Title: ndub-2 (Probable NADH dehydrogenase [ubiquinone] 1 beta subcomplex subunit 2, mitochondrial), Caenorhabditis elegans

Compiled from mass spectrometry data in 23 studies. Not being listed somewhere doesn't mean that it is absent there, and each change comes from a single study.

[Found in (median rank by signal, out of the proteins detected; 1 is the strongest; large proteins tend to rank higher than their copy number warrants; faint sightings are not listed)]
* larva | #950 of 3300 (1 study)
* dauer larva | #940 of 3100 (1 study)
* L4 larva | #1200 of 3800 (2 studies, 580 to 1800)
* intestine | #970 of 2100 (1 study)
* gravid adult | #1200 of 3400 (1 study)
* whole animal | #1500 of 4300 (3 studies, 88 to 2000)
* whole organism | #1500 of 4100 (6 studies, 860 to 2200)
* gonad | #1300 of 2500 (1 study)
* whole body | #1900 of 5200 (6 studies, 850 to 3900)
* young adult | #2800 of 5200 (2 studies, 2700 to 2900)

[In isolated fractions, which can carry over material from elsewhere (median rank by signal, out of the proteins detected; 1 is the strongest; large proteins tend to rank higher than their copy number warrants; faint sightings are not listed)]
* whole animal, polysomes | #360 of 2900 (1 study)
* L4 larva, mitochondria | #1700 of 5900 (1 study)

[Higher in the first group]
* single whole adult Caenorhabditis elegans worms | adult day 10 vs adult day 1 | 1.5× (n=10)
* whole adult C. elegans worms | daf-2(e1370) vs wild type, both at day 15 of adulthood | 2.3× (n=4)

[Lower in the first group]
* whole adult C. elegans worms | day 5 vs day 1 of adulthood, wild type | 1.7× (n=4)
* whole adult C. elegans worms | day 15 vs day 1 of adulthood, wild type | 2.7× (n=4)

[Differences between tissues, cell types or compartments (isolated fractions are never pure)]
* Caenorhabditis elegans | gonad vs intestine, single-worm tissue | 2× lower (n=6)
* Caenorhabditis elegans | gonad vs intestine, tissue pooled from five worms | 2.2× lower (n=4)
* Caenorhabditis elegans | gonad vs intestine | 2.7× lower (n=3)